Arabidopsis thaliana SIRB – Sirohydrochlorin ferrochelatase, chloroplastic

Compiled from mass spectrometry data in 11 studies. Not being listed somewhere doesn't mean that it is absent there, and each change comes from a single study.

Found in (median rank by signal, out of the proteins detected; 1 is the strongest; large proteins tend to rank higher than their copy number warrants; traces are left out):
• leaf	no. 1600 of 3300 (2 studies, 1300 to 2000)
• cultured cells	no. 2100 of 3500 (1 study)
• whole plant	no. 3600 of 8500 (2 studies, 2900 to 4300)
• seedling	no. 3200 of 6100 (3 studies, 2900 to 4600)
• seed	no. 4300 of 7800 (1 study)

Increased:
• pNHP1 line vs wild type — leaves of 28-day-old Arabidopsis thaliana plants — 2.7-fold (n=3)
• pNHP2 line vs wild type — leaves of 28-day-old Arabidopsis thaliana plants — 3-fold (n=3)
• 24 h white light vs 0 h (etiolated) — whole seedlings of Arabidopsis thaliana Col-0 grown 3 days in the dark — 1.7-fold (n=3)
• 72 h white light vs 0 h (etiolated) — whole seedlings of Arabidopsis thaliana Col-0 grown 3 days in the dark — 1.6-fold (n=3)
• carbon starvation vs control with carbon — Arabidopsis thaliana Col-0 plants — 2.1-fold (n=4)
• carbon starvation vs control with carbon, in atg8 nine-gene mutant — Arabidopsis thaliana plants — 2.8-fold (n=4)

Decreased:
• 150 mM NaCl for 2 days vs untreated, in Col-0 — seedlings of Arabidopsis thaliana Col-0 — 2.1-fold (n=3)